metB Cystathionine gamma-synthase in Escherichia coli [P00935]

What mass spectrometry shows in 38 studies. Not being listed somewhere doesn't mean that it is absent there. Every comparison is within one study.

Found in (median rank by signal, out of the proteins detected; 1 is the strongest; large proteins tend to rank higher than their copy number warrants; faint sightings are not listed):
- cultured cells: no. 670 of 1800 (32 studies, middle half 460 to 1200)
- biofilm: no. 1500 of 2400 (1 study)

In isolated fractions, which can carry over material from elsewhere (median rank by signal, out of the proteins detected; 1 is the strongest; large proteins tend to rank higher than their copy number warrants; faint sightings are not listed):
- cultured cells, soluble fraction: no. 400 of 2100 (1 study)
- culture medium (Escherichia phage lambda with Escherichia coli): no. 420 of 1500 (1 study)

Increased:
- Escherichia coli K-12 cells; norvaline added vs no addition, editing-deficient IleRS with clpB deletion: 3.9x (n=4)
- Escherichia coli K-12 cells; norvaline added vs no addition, editing-deficient IleRS: 4.2x (n=4)
- Escherichia coli K-12 MG1655 cells grown in MOPS glucose minimal medium; fur deletion vs wild type, aerobic growth: 1.9x (n=3)
- Escherichia coli K-12 MG1655 cells grown in MOPS glucose minimal medium; fur ryhB double deletion vs wild type, aerobic growth: 1.6x (n=3)
- Escherichia coli K-12 DH5α cells grown in M9LB medium; early stationary phase vs exponential phase: 4.2x (n=3)
- Escherichia coli K-12 MG1655 cells grown in Gutnick minimal medium and nitrogen-starved for 24 h; hfq deletion vs wild type: 2.9x (n=3)
- Escherichia coli clinical isolate FI14 cultures in LB medium; recA deletion vs wild type, both treated with ciprofloxacin: 2.2x (n=6)
- engineered formatotrophic Escherichia coli K4 strains carrying the mevalonate pathway plasmid; evolved K4Me1 vs K4e parental strain, during mevalonate production: 2.2x (n=4)
- engineered formatotrophic Escherichia coli K4 strains carrying the mevalonate pathway plasmid; evolved K4Me2 vs K4e parental strain, during mevalonate production: 3x (n=4)
- engineered formatotrophic Escherichia coli K4 strains; evolved K4Me1 vs K4e parental strain: 1.6x (n=3)
- engineered formatotrophic Escherichia coli K4 strains; evolved K4Me2 vs K4e parental strain: 1.8x (n=3)
- Escherichia coli BW25113 cells grown in M9 minimal medium; argR deletion vs wild type, both in glucose: 2x (n=3)
- Escherichia coli BW25113 cells grown in M9 minimal medium; argR deletion vs wild type, both in glucose plus L-arginine: 2.2x (n=3)
- engineered fermentation-deficient Escherichia coli CM15 strain expressing the rBOX fatty-alcohol pathway, grown on glucose in M9 medium; evolved clones after 18 rounds of adaptive evolution vs starting unevolved strain: 5x (n=3)
- soluble fraction of E. coli delta metC cells grown in minimal medium to stationary phase; Resc4 expression vs natural metC expression: 17x (n=3)
- engineered E. coli strain MX203 cultures; 0.5 mM IPTG vs no IPTG, phaB plasmid: 3x (n=3)

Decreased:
- Escherichia coli W3110 Δrha cells carrying a rhamnose-inducible expression vector, grown in LB; periplasmic hGH production (OmpA signal peptide) vs empty vector: quantified only in empty vector (n=3)
- Escherichia coli W3110 Δrha cells carrying a rhamnose-inducible expression vector, grown in LB; periplasmic hGH production (PhoA signal peptide) vs empty vector: quantified only in empty vector (n=3)
- uropathogenic Escherichia coli CFT073 cells grown in MOPS glucose minimal medium; fur ryhB double deletion vs wild type, anaerobic growth: 1.6x (n=3)
- Escherichia coli K-12 DH5α cells grown in M9LB medium; exponential phase vs lag phase: 1.9x (n=3)
- Escherichia coli K-12 MG1655 cells grown in Gutnick minimal medium and nitrogen-starved for 24 h; sdsR deletion vs wild type: 1.8x (n=3)
- Escherichia coli BW25113 cells grown in M9 minimal medium; glucose plus casamino acids vs glucose only, wild type: 82x (n=3)
- Escherichia coli BW25113 cells grown in M9 minimal medium; glucose plus casamino acids vs glucose only, argR deletion: 110x (n=3)
- Escherichia coli cells grown in M9 minimal medium; glucose plus casamino acids vs glucose only, strain LY177: 12x (n=3)

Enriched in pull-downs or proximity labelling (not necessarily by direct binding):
- probe-labelled proteins enriched from live Escherichia coli K12 ΔpdxJ cells; PL4 probe enrichment vs DMSO: 29x (n=3)
- probe-labelled proteins enriched from live Escherichia coli K12 ΔpdxJ cells; PL7 probe enrichment vs DMSO: 5x (n=3)
- probe-labelled proteins enriched from live Escherichia coli K12 ΔpdxJ cells; PL8 probe enrichment vs DMSO: 6.8x (n=3)
- probe-labelled proteins enriched from live Escherichia coli K12 ΔpdxJ cells; PL11 probe enrichment vs DMSO: 56x (n=3)